## ade3 (SUZ RNA-binding domain-containing) in Drosophila melanogaster

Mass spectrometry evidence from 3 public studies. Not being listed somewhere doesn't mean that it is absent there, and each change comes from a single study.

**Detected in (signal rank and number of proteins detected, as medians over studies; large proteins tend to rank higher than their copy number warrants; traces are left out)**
whole body  no. 270 of 3100 (1 study)
testis  no. 940 of 5700 (1 study)

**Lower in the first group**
indirect flight muscles of adult Drosophila melanogaster | salm knockdown vs wild type | 1.9× (n=2)